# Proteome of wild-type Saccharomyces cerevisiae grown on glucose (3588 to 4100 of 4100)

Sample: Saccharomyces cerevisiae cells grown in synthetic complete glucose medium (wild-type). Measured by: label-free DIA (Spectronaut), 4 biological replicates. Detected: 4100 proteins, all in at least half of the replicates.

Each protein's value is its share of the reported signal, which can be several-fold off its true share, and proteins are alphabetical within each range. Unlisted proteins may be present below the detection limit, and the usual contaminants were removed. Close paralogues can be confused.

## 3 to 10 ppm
  ACE2 (Metallothionein expression activator)
  ACF4 (Assembly-complementing factor 4)
  ADK2 (GTP:AMP phosphotransferase, mitochondrial)
  AFG1 (Protein AFG1)
  AFT1 (Iron-regulated transcriptional activator AFT1)
  AME1 (Inner kinetochore subunit AME1)
  ANB1 (Eukaryotic translation initiation factor 5A-2)
  AQR1 (Probable transporter AQR1)
  ARG80 (Arginine metabolism regulation protein I)
  ART10 (Arrestin-related trafficking adapter 10)
  ATF1 (Alcohol O-acetyltransferase 1)
  ATG1 (Serine/threonine-protein kinase ATG1)
  ATG2 (Autophagy-related protein 2)
  ATG20 (Autophagy-related protein 20)
  ATG21 (Autophagy-related protein 21)
  ATG23 (Autophagy-related protein 23)
  ATG4 (Cysteine protease ATG4)
  ATG7 (Ubiquitin-like modifier-activating enzyme ATG7)
  AVT4 (Vacuolar amino acid transporter 4)
  AXL1 (Putative protease AXL1)
  AZF1 (Transcription factor AZF1)
  BAS1 (Myb-like DNA-binding protein BAS1)
  BCD1 (Box C/D snoRNA protein 1)
  BCS1 (Mitochondrial chaperone BCS1)
  BET2 (Geranylgeranyl transferase type-2 subunit beta)
  BMT2 (25S rRNA (adenine(2142)-N(1))-methyltransferase)
  BNA2 (Indoleamine 2,3-dioxygenase)
  BRR6 (Nucleus export protein BRR6)
  BSC6 (Bypass of stop codon protein 6)
  BSD2 (Metal homeostatis protein BSD2)
  BUD13 (Pre-mRNA-splicing factor CWC26)
  BUD16 (Putative pyridoxal kinase BUD16)
  BUD31 (Pre-mRNA-splicing factor BUD31)
  CBF2 (Centromere DNA-binding protein complex CBF3 subunit A)
  CCL1 (Cyclin CCL1)
  CDC5 (Cell cycle serine/threonine-protein kinase CDC5/MSD2)
  CHK1 (Serine/threonine-protein kinase CHK1)
  CHL1 (ATP-dependent DNA helicase CHL1)
  CHS6 (Chitin biosynthesis protein CHS6)
  CLF1 (Pre-mRNA-splicing factor CLF1)
  CMC2 (COX assembly mitochondrial protein 2)
  COA4 (Cytochrome oxidase assembly factor 4)
  COG7 (Conserved oligomeric Golgi complex subunit 7)
  CRT10 (Protein CRT10)
  CUL3 (Cullin-3)
  CWC21 (Pre-mRNA-splicing factor CWC21)
  DAL82 (Protein DAL82)
  DCC1 (Sister chromatid cohesion protein DCC1)
  DCN1 (Defective in cullin neddylation protein 1)
  DIB1 (Spliceosomal protein DIB1)
  DNF3 (Probable phospholipid-transporting ATPase DNF3)
  DOT1 (Histone-lysine N-methyltransferase, H3 lysine-79 specific)
  DSC3 (DSC E3 ubiquitin ligase complex subunit 3)
  DSN1 (Kinetochore-associated protein DSN1)
  DUG3 (Probable glutamine amidotransferase DUG3)
  EAF5 (Chromatin modification-related protein EAF5)
  ECM30 (Protein ECM30)
  ECM4 (Glutathione S-transferase omega-like 2)
  ELC1 (Elongin-C)
  EMA19 (Efficient mitochondria targeting-associated protein 19)
  ENV7 (Serine/threonine-protein kinase ENV7)
  ERP6 (Protein ERP6)
  ESC8 (Protein ESC8)
  FAA2 (Long-chain-fatty-acid--CoA ligase 2)
  FAF1 (Protein FAF1)
  FAL1 (ATP-dependent RNA helicase FAL1)
  FAR1 (Cyclin-dependent kinase inhibitor FAR1)
  FAR7 (Factor arrest protein 7)
  FIR1 (Factor interacting with REF2)
  FMP40 (Protein adenylyltransferase SelO, mitochondrial)
  FZF1 (Zinc finger protein FZF1)
  GCN2 (eIF-2-alpha kinase GCN2)
  GDS1 (Protein GDS1)
  GEP3 (Genetic interactor of prohibitins 3, mitochondrial)
  GLD1 (Golgi/endosome-localized DSC protein 1)
  GPR1 (G protein-coupled receptor GPR1)
  GRC3 (Polynucleotide 5'-hydroxyl-kinase GRC3)
  GRR1 (SCF E3 ubiquitin ligase complex F-box protein GRR1)
  GUD1 (Probable guanine deaminase)
  GZF3 (Protein GZF3)
  HER2 (Glutamyl-tRNA(Gln) amidotransferase subunit A, mitochondrial)
  HIR1 (Protein HIR1)
  HIT1 (Protein HIT1)
  HOT1 (High-osmolarity-induced transcription protein 1)
  HRQ1 (ATP-dependent helicase HRQ1)
  HRT3 (F-box protein HRT3)
  HSK3 (DASH complex subunit HSK3)
  HXT5 (Probable glucose transporter HXT5)
  IBD2 (Protein IBD2)
  IFH1 (Protein IFH1)
  IKS1 (Probable serine/threonine-protein kinase IKS1)
  INO2 (Protein INO2)
  INO4 (Protein INO4)
  IPI1 (Pre-rRNA-processing protein IPI1)
  IRC20 (Uncharacterized ATP-dependent helicase IRC20)
  IRC25 (Proteasome chaperone 3)
  IRC5 (Uncharacterized ATP-dependent helicase IRC5)
  ISY1 (Pre-mRNA-splicing factor ISY1)
  KIP2 (Kinesin-like protein KIP2)
  KIP3 (Kinesin-like protein KIP3)
  LMO1 (ELMO family protein LMO1)
  LOT6 (NAD(P)H-dependent FMN reductase LOT6)
  LRE1 (Laminarase-resistance protein LRE1)
  MAG2 (E3 ubiquitin-protein ligase MAG2)
  MAM3 (Protein MAM3)
  MBP1 (Transcription factor MBP1)
  MCP2 (ABC1 family protein MCP2)
  MED1 (Mediator of RNA polymerase II transcription subunit 1)
  MET31 (Transcriptional regulator MET31)
  MHF2 (Inner kinetochore subunit MHF2)
  MMS21 (E3 SUMO-protein ligase MMS21)
  MNL1 (ER degradation-enhancing alpha-mannosidase-like protein 1)
  MNL2 (Putative endoplasmic reticulum mannosidase MNL2)
  MPH1 (ATP-dependent DNA helicase MPH1)
  MPO1 (2-hydroxy-palmitic acid dioxygenase MPO1)
  MRC1 (Mediator of replication checkpoint protein 1)
  MRE11 (Double-strand break repair protein MRE11)
  MRF1 (Peptide chain release factor 1, mitochondrial)
  MRL1 (Mannose 6-phosphate receptor-like protein 1)
  MRPL27 (Large ribosomal subunit protein mL41)
  MSB2 (Signaling mucin MSB2)
  MSH1 (DNA mismatch repair protein MSH1, mitochondrial)
  MSH3 (DNA mismatch repair protein MSH3)
  MTO1 (Mitochondrial translation optimization protein 1)
  NAM8 (Protein NAM8)
  NBP1 (NAP1-binding protein)
  NCE103 (Carbonic anhydrase)
  NIS1 (Protein NIS1)
  NKP2 (Inner kinetochore subunit NKP2)
  NNF2 (Protein NNF2)
  NOP19 (Nucleolar protein 19)
  NTO1 (NuA3 HAT complex component NTO1)
  OAF1 (Oleate-activated transcription factor 1)
  OAF3 (Oleate activated transcription factor 3)
  OCA6 (Putative tyrosine-protein phosphatase OCA6)
  OPY1 (Pleckstrin homology domain protein OPY1)
  ORC1 (Origin recognition complex subunit 1)
  ORC3 (Origin recognition complex subunit 3)
  PCF11 (Protein PCF11)
  PER1 (Protein PER1)
  PET112 (Glutamyl-tRNA(Gln) amidotransferase subunit B, mitochondrial)
  PET117 (Protein PET117, mitochondrial)
  PET309 (Mitochondrial COX1 translation regulator PET309)
  PET54 (Protein PET54)
  PEX17 (Peroxisomal membrane protein PEX17)
  PGS1 (CDP-diacylglycerol--glycerol-3-phosphate 3-phosphatidyltransferase)
  PHO23 (Transcriptional regulatory protein PHO23)
  PKP2 ([Pyruvate dehydrogenase (acetyl-transferring)] kinase 2, mitochondrial)
  POP8 (Ribonucleases P/MRP protein subunit POP8)
  PPG1 (Serine/threonine-protein phosphatase PP2A-like PPG1)
  PRP2 (Pre-mRNA-splicing factor ATP-dependent RNA helicase-like protein PRP2)
  PRP3 (U4/U6 small nuclear ribonucleoprotein PRP3)
  PRP42 (U1 small nuclear ribonucleoprotein component PRP42)
  PRY2 (Protein PRY2)
  PSF1 (DNA replication complex GINS protein PSF1)
  QCR8 (Cytochrome b-c1 complex subunit 8, mitochondrial)
  QRI7 (tRNA N6-adenosine threonylcarbamoyltransferase, mitochondrial)
  RAD10 (DNA repair protein RAD10)
  RAD16 (DNA repair protein RAD16)
  RAD53 (Serine/threonine-protein kinase RAD53)
  RBS1 (RNA-binding suppressor of PAS kinase protein 1)
  RCN1 (Calcipressin-like protein)
  RDS3 (Pre-mRNA-splicing factor RDS3)
  RFX1 (RFX-like DNA-binding protein RFX1)
  RGA2 (Rho-type GTPase-activating protein 2)
  RGP1 (Guanine nucleotide exchange factor subunit RGP1)
  RIB7 (2,5-diamino-6-ribosylamino-4(3H)-pyrimidinone 5'-phosphate reductase)
  RIM101 (pH-response transcription factor pacC/RIM101)
  RIM8 (pH-response regulator protein palF/RIM8)
  RKM3 (Ribosomal lysine N-methyltransferase 3)
  RNH1 (Ribonuclease H)
  RRT14 (Regulator of rDNA transcription protein 14)
  RSF2 (Respiration factor 2)
  RTP1 (RNA polymerase II assembly factor RTP1)
  RTS2 (Zinc finger protein RTS2)
  RTT101 (Cullin-8)
  SAE2 (DNA endonuclease SAE2)
  SAP4 (SIT4-associating protein SAP4)
  SAT4 (Serine/threonine-protein kinase HAL4/SAT4)
  SBE2 (Protein SBE2)
  SCC2 (Sister chromatid cohesion protein 2)
  SDH4 (Succinate dehydrogenase [ubiquinone] cytochrome b small subunit, mitochondrial)
  SDH7 (Succinate dehydrogenase assembly factor 3, mitochondrial)
  SEC8 (Exocyst complex component SEC8)
  SHY1 (Cytochrome oxidase assembly protein SHY1)
  SIC1 (Protein SIC1)
  SIP2 (SNF1 protein kinase subunit beta-2)
  SKG6 (Protein SKG6)
  SKO1 (CRE-binding bZIP protein SKO1)
  SKP2 (F-box protein SKP2)
  SMC6 (Structural maintenance of chromosomes protein 6)
  SNA4 (Protein SNA4)
  SNN1 (Biogenesis of lysosome-related organelles complex 1 subunit SNN1)
  SNT1 (Probable DNA-binding protein SNT1)
  SNU23 (23 kDa U4/U6.U5 small nuclear ribonucleoprotein component)
  SNU66 (66 kDa U4/U6.U5 small nuclear ribonucleoprotein component)
  SNX41 (Sorting nexin-41)
  SPC105 (Outer kinetochore KNL1 complex subunit SPC105)
  SPC25 (Kinetochore protein SPC25)
  SPC72 (Gamma tubulin complex adapter SPC72)
  SPC98 (Spindle pole body component SPC98)
  SPP381 (Pre-mRNA-splicing factor SPP381)
  SPP382 (Pre-mRNA-splicing factor SPP382)
  SPT14 (Phosphatidylinositol N-acetylglucosaminyltransferase GPI3 subunit)
  SRB6 (Mediator of RNA polymerase II transcription subunit 22)
  SRF1 (Regulator of phospholipase D SRF1)
  SSF2 (Ribosome biogenesis protein SSF2)
  STB5 (Protein STB5)
  STE14 (Protein-S-isoprenylcysteine O-methyltransferase)
  STP3 (Zinc finger protein STP3)
  SWD2 (COMPASS component SWD2)
  SWI5 (Transcriptional factor SWI5)
  TAD1 (tRNA-specific adenosine deaminase 1)
  TAD3 (tRNA-specific adenosine deaminase subunit TAD3)
  TAF7 (Transcription initiation factor TFIID subunit 7)
  TCO89 (Target of rapamycin complex 1 subunit TCO89)
  TEL2 (Telomere length regulation protein TEL2)
  TFB3 (RNA polymerase II transcription factor B subunit 3)
  TFC8 (Transcription factor tau 60 kDa subunit)
  TGS1 (Trimethylguanosine synthase)
  THP1 (Nuclear mRNA export protein THP1)
  THP3 (Protein THP3)
  TIM18 (Mitochondrial import inner membrane translocase subunit TIM18)
  TOF2 (Topoisomerase 1-associated factor 2)
  TRS65 (Trafficking protein particle complex II-specific subunit 65)
  TTI2 (TEL2-interacting protein 2)
  TUB4 (Tubulin gamma chain)
  UBP5 (Ubiquitin carboxyl-terminal hydrolase 5)
  ULA1 (NEDD8-activating enzyme E1 regulatory subunit)
  ULP2 (Ubiquitin-like-specific protease 2)
  URN1 (Pre-mRNA-splicing factor URN1)
  USE1 (Protein transport protein USE1)
  VAC7 (Vacuolar segregation protein 7)
  VFA1 (VPS4-associated protein 1)
  VHS1 (Serine/threonine-protein kinase VHS1)
  VIR1 (Protein virilizer)
  VMS1 (tRNA endonuclease VMS1)
  VPS20 (Vacuolar protein sorting-associated protein 20)
  VPS28 (Vacuolar protein sorting-associated protein 28)
  VPS51 (Vacuolar protein sorting-associated protein 51)
  VPS54 (Vacuolar protein sorting-associated protein 54)
  VPS8 (Vacuolar protein sorting-associated protein 8)
  VTS1 (RNA-binding protein VTS1)
  WAR1 (Weak acid resistance protein 1)
  YBL081W (Uncharacterized protein YBL081W)
  YBL086C (Uncharacterized protein YBL086C)
  YBR241C (Probable metabolite transport protein YBR241C)
  YDL199C (Putative metabolite transport protein YDL199C)
  YDR109C (D-ribulokinase YDR109C)
  YGL140C (Uncharacterized membrane protein YGL140C)
  YGR126W (Uncharacterized protein YGR126W)
  YGR201C (Putative elongation factor 1 gamma homolog)
  YHL017W (Uncharacterized membrane protein YHL071W)
  YIL055C (Uncharacterized protein YIL055C)
  YKR078W (Uncharacterized protein YKR078W)
  YLF2 (Obg-like ATPase homolog)
  YLR001C (FAS1 domain-containing protein YLR001C)
  YLR326W (Uncharacterized membrane protein YLR326W)
  YML020W (Uncharacterized protein YML020W)
  YMR1 (Phosphoinositide 3-phosphatase)
  YMR155W (Uncharacterized membrane protein YMR155W)
  YMR160W (Uncharacterized protein YMR160W)
  YND1 (Golgi apyrase)
  YOL036W (Uncharacterized protein YOL036W)
  YOR304C-A (Uncharacterized protein YOR304C-A)
  YPL071C (Uncharacterized protein YPL071C)
  YPL150W (Putative serine/threonine-protein kinase YPL150W)
  YPR084W (Uncharacterized protein YPR084W)
  YTA6 (Probable 26S proteasome subunit YTA6)
  ZDS2 (Protein ZDS2)

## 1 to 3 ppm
  ADH4 (Alcohol dehydrogenase 4)
  AFT2 (Iron-regulated transcriptional activator AFT2)
  AGC1 (Mitochondrial aspartate-glutamate transporter AGC1)
  AHC2 (ADA histone acetyltransferase complex component 2)
  APC11 (Anaphase-promoting complex subunit 11)
  APC2 (Anaphase-promoting complex subunit 2)
  APC5 (Anaphase-promoting complex subunit 5)
  ARG81 (Arginine metabolism regulation protein II)
  ARN2 (Siderophore iron transporter ARN2)
  ASG7 (Protein ASG7)
  ASI2 (Protein ASI2)
  ATG16 (Autophagy protein 16)
  ATG17 (Autophagy-related protein 17)
  ATG22 (Autophagy-related protein 22)
  ATG31 (Autophagy-related protein 31)
  ATG36 (Autophagy-related protein 36)
  ATG40 (Autophagy-related protein 40)
  ATH1 (Periplasmic acid trehalase ATH1)
  BDF2 (Bromodomain-containing factor 2)
  BLI1 (Biogenesis of lysosome-related organelles complex 1 subunit BLI1)
  BLS1 (Biogenesis of lysosome-related organelles complex 1 subunit BLS1)
  BOR1 (Boron transporter 1)
  BUB3 (Spindle assembly checkpoint protein BUB3)
  BUD9 (Bud site selection protein 9)
  CAF130 (Protein CAF130)
  CCE1 (Cruciform cutting endonuclease 1, mitochondrial)
  CCW12 (Covalently-linked cell wall protein 12)
  CDC23 (Anaphase-promoting complex subunit CDC23)
  CDC26 (Anaphase-promoting complex subunit CDC26)
  CDC43 (Geranylgeranyl transferase type-1 subunit beta)
  CEM1 (3-oxoacyl-[acyl-carrier-protein] synthase homolog)
  CEP3 (Centromere DNA-binding protein complex CBF3 subunit B)
  CIN5 (AP-1-like transcription factor YAP4)
  CLN2 (G1/S-specific cyclin CLN2)
  COQ4 (Ubiquinone biosynthesis protein COQ4, mitochondrial)
  CSE2 (Mediator of RNA polymerase II transcription subunit 9)
  CSI1 (Cop9 signalosome-interactor 1)
  CTM1 (Cytochrome c lysine N-methyltransferase 1)
  CUP2 (Transcriptional activator protein CUP2)
  DAT1 (Oligo(A)/oligo(T)-binding protein)
  DBP1 (ATP-dependent RNA helicase DBP1)
  DOA4 (Ubiquitin carboxyl-terminal hydrolase 4)
  DYN3 (Cytoplasmic dynein intermediate light chain DYN3)
  ECM38 (Glutathione hydrolase proenzyme)
  EGT2 (Protein EGT2)
  ELM1 (Serine/threonine-protein kinase ELM1)
  ENA1 (Sodium/potassium exporting P-type ATPase 1)
  EOS1 (N-glycosylation protein EOS1)
  EPL1 (Enhancer of polycomb-like protein 1)
  ESA1 (Histone acetyltransferase ESA1)
  ETP1 (RING finger protein ETP1)
  FDO1 (Protein FDO1)
  FMP16 (Protein FMP16, mitochondrial)
  FOX2 (Peroxisomal hydratase-dehydrogenase-epimerase)
  FYV10 (GID complex subunit 9)
  GIC2 (GTPase-interacting component 2)
  GIS3 (Protein GIS3)
  GIS4 (Protein GIS4)
  HMS2 (Probable transcription factor HMS2)
  HOS2 (Probable histone deacetylase HOS2)
  HOT13 (Helper of Tim protein 13)
  HSP30 (30 kDa heat shock protein)
  INN1 (Ingression protein 1)
  IPT1 (Inositolphosphotransferase 1)
  KCH1 (Low affinity K(+) transporter 1)
  KTD1 (Protein-toxin resistance protein KTD1)
  LAA2 (Clathrin adapter accessory protein LAA2)
  LAM1 (Membrane-anchored lipid-binding protein LAM1)
  LPL1 (Lipid droplet phospholipase 1)
  LST7 (Protein LST7)
  MAC1 (Metal-binding activator 1)
  MAK10 (N-alpha-acetyltransferase 35, NatC auxiliary subunit)
  MAK32 (Protein MAK32)
  MDM10 (Mitochondrial distribution and morphology protein 10)
  MED2 (Mediator of RNA polymerase II transcription subunit 2)
  MET2 (Homoserine O-acetyltransferase)
  MET30 (F-box protein MET30)
  MMS1 (E3 ubiquitin-protein ligase linker protein MMS1)
  MPP6 (M-phase phosphoprotein 6 homolog)
  MRPL49 (Large ribosomal subunit protein bL21m)
  MRPS28 (Small ribosomal subunit protein uS15m)
  MRS3 (Mitochondrial RNA-splicing protein MRS3)
  MRX3 (MIOREX complex component 3)
  MRX9 (MIOREX complex component 9)
  MSC2 (Probable zinc transporter MSC2)
  MSS18 (Protein MSS18)
  MTG1 (Mitochondrial GTPase 1)
  MUS81 (Crossover junction endonuclease MUS81)
  NAT2 (Putative N-terminal acetyltransferase 2)
  NDC80 (Kinetochore protein NDC80)
  NEM1 (Nuclear envelope morphology protein 1)
  NGL1 (RNA exonuclease NGL1)
  NSE1 (Non-structural maintenance of chromosomes element 1)
  NTG1 (Endonuclease III homolog 1)
  NTH2 (Probable trehalase)
  NTR2 (Pre-mRNA-splicing factor NTR2)
  OAR1 (3-oxoacyl-[acyl-carrier-protein] reductase)
  PAC1 (Nuclear distribution protein PAC1)
  PEP7 (Vacuolar segregation protein PEP7)
  PFK26 (6-phosphofructo-2-kinase 1)
  PHR1 (Deoxyribodipyrimidine photo-lyase, mitochondrial)
  PIN2 ([PSI+] induction protein 2)
  PLB3 (Lysophospholipase 3)
  POL32 (DNA polymerase delta subunit 3)
  POP7 (Ribonucleases P/MRP protein subunit POP7)
  PPZ2 (Serine/threonine-protein phosphatase PP-Z2)
  PRM4 (Pheromone-regulated membrane protein 4)
  PRP16 (Pre-mRNA-splicing factor ATP-dependent RNA helicase PRP16)
  PRP9 (Pre-mRNA-splicing factor PRP9)
  PSD2 (Phosphatidylserine decarboxylase proenzyme 2)
  PTP3 (Tyrosine-protein phosphatase 3)
  PZF1 (Transcription factor IIIA)
  RAD1 (DNA repair protein RAD1)
  RAD14 (DNA repair protein RAD14)
  RDS2 (Regulator of drug sensitivity 2)
  RFM1 (Repression factor of MSEs protein 1)
  RMD5 (E3 ubiquitin-protein ligase RMD5)
  RNR3 (Ribonucleoside-diphosphate reductase large chain 2)
  ROG1 (Putative lipase ROG1)
  RRG8 (Required for respiratory growth protein 8, mitochondrial)
  RRN6 (RNA polymerase I-specific transcription initiation factor RRN6)
  RSM26 (Small ribosomal subunit protein mS42)
  RXT3 (Transcriptional regulatory protein RXT3)
  SAS3 (Histone acetyltransferase SAS3)
  SAY1 (Steryl acetyl hydrolase 1)
  SDH6 (Succinate dehydrogenase assembly factor 1, mitochondrial)
  SET1 (Histone-lysine N-methyltransferase, H3 lysine-4 specific)
  SFL1 (Flocculation suppression protein)
  SGF11 (SAGA complex subunit SGF11)
  SGF29 (SAGA complex subunit SGF29)
  SHE1 (Mitotic spindle-associated protein SHE1)
  SMF1 (Manganese transporter SMF1)
  SMF2 (Manganese transporter SMF2)
  SNA2 (Protein SNA2)
  SNU56 (56 kDa U1 small nuclear ribonucleoprotein component)
  SSK2 (MAP kinase kinase kinase SSK2)
  SSN2 (Mediator of RNA polymerase II transcription subunit 13)
  STB1 (Protein STB1)
  STE3 (Pheromone a factor receptor)
  STE6 (Alpha-factor-transporting ATPase)
  STR2 (Cystathionine gamma-synthase)
  SWC5 (SWR1-complex protein 5)
  SWT1 (Transcriptional protein SWT1)
  SYT1 (Arf guanine nucleotide exchange factor SYT1)
  TAT2 (Tryptophan permease)
  TDA11 (Topoisomerase I damage affected protein 11)
  TEC1 (Ty transcription activator TEC1)
  THG1 (tRNA(His) guanylyltransferase)
  THI3 (Thiamine metabolism regulatory protein THI3)
  TMS1 (Membrane protein TMS1)
  TOR2 (Serine/threonine-protein kinase TOR2)
  TRM12 (tRNA wybutosine-synthesizing protein 2)
  TRR2 (Thioredoxin reductase 2, mitochondrial)
  TRS20 (Trafficking protein particle complex subunit 20)
  TUL1 (Transmembrane E3 ubiquitin-protein ligase 1)
  UAF30 (Upstream activation factor subunit UAF30)
  UBP8 (Ubiquitin carboxyl-terminal hydrolase 8)
  UGA3 (Transcriptional activator protein UGA3)
  UGO1 (Mitochondrial fusion and transport protein UGO1)
  UIP4 (ULP1-interacting protein 4)
  URC2 (Uracil catabolism protein 2)
  VHR1 (Transcription factor VHR1)
  VHR2 (Transcription factor VHR2)
  VID28 (GID complex subunit 5)
  VPS62 (Vacuolar protein sorting-associated protein 62)
  VPS71 (Vacuolar protein sorting-associated protein 71)
  VPS72 (Vacuolar protein sorting-associated protein 72)
  XRS2 (DNA repair protein XRS2)
  YBL059W (Uncharacterized protein YBL059W)
  YCR023C (Major facilitator superfamily domain-containing protein YCR023C)
  YDL057W (Putative uncharacterized protein YDL057W)
  YDL177C (IMPACT family member YDL177C)
  YDL206W (Putative cation exchanger YDL206W)
  YDR514C (Uncharacterized protein YDR514C)
  YDR541C (Putative uncharacterized oxidoreductase YDR541C)
  YEH2 (Sterol esterase 2)
  YER137C (Uncharacterized protein YEL137C)
  YFR045W (Uncharacterized mitochondrial carrier YFR045W)
  YIP1 (Protein transport protein YIP1)
  YJL193W (Uncharacterized transporter YJL193W)
  YJL218W (Putative acetyltransferase YJL218W)
  YKL023W (Uncharacterized protein YKL023W)
  YLR278C (Uncharacterized transcriptional regulatory protein YLR278C)
  YMR253C (Uncharacterized membrane protein YMR253C)
  YMR262W (Uncharacterized deoxyribonuclease YMR262W)
  YMR265C (Uncharacterized protein YMR265C)
  YNL095C (Uncharacterized transporter YNL095C)
  YNR014W (Uncharacterized protein YNR014W)
  YOL075C (Uncharacterized ABC transporter ATP-binding protein/permease YOL075C)
  YOR022C (Probable phospholipase YOR022C, mitochondrial)
  YOR342C (Uncharacterized protein YOR342C)
  YPL077C (Uncharacterized protein YPL077C)
  YPR022C (Zinc finger protein YPR022C)
  YPT11 (GTP-binding protein YPT11)
  YRF1-3/YRF1-7/YRF1-6 (Y' element ATP-dependent helicase protein 1 copy 3)
  YSF3 (RDS3 complex subunit 10)
  ZRT3 (Zinc-regulated transporter 3)

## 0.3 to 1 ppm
  ARN1 (Siderophore iron transporter ARN1)
  ARV1 (Protein ARV1)
  ASI1 (ERAD-associated E3 ubiquitin-protein ligase ASI1)
  BPH1 (Beige protein homolog 1)
  CCZ1 (Vacuolar fusion protein CCZ1)
  CLB2 (G2/mitotic-specific cyclin-2)
  DOC1 (Anaphase-promoting complex subunit DOC1)
  GAL80 (Galactose/lactose metabolism regulatory protein GAL80)
  GPI18 (GPI mannosyltransferase 2)
  HUA2 (Protein HUA2)
  MCM10 (Minichromosome maintenance protein 10)
  MIM2 (Mitochondrial import protein 2)
  MTC2 (Maintenance of telomere capping protein 2)
  MUD1 (U1 small nuclear ribonucleoprotein A)
  NPR2 (Nitrogen permease regulator 2)
  NRG2 (Probable transcriptional regulator NRG2)
  NRM1 (Transcription factor NRM1)
  PCL7 (PHO85 cyclin-7)
  RKM5 (Ribosomal lysine N-methyltransferase 5)
  ROY1 (Non-SCF-type F-box protein ROY1)
  RRN7 (RNA polymerase I-specific transcription initiation factor RRN7)
  RTC4 (Restriction of telomere capping protein 4)
  RTS3 (Protein phosphatase type 2A regulatory subunit RTS3)
  SCS3 (Acyl-coenzyme A diphosphatase SCS3)
  SLX4 (Structure-specific endonuclease subunit SLX4)
  TAX4 (Protein TAX4)
  TEA1 (TY1 enhancer activator)
  TY1B-NL1 (Transposon Ty1-NL1 Gag-Pol polyprotein)
  VAC17 (vacuole-related protein 17)
  VBA1 (Vacuolar basic amino acid transporter 1)
  YDC1 (Alkaline ceramidase YDC1)
  YGL117W (Uncharacterized protein YGL117W)
  YJR012C (Uncharacterized protein YJR012C)
  YKL075C (Uncharacterized protein YKL075C)
  YMR122W-A (Uncharacterized endoplasmic reticulum membrane protein YMR122W-A)
  YNL165W (Uncharacterized protein YNL165W)
  YNL234W (Uncharacterized globin-like protein YNL234W)
  YNR040W (Uncharacterized protein YNR040W)
  YPL229W (Uncharacterized protein YPL229W)

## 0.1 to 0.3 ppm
  ESL1 (EST/SMG-like protein 1)
  GDT1 (Divalent cation/proton antiporter GDT1)
  IRC15 (Increased recombination centers protein 15)
  JJJ2 (J protein JJJ2)
  LAM4 (Membrane-anchored lipid-binding protein LAM4)
  LDB17 (Protein LDB17)
  URA10 (Orotate phosphoribosyltransferase 2)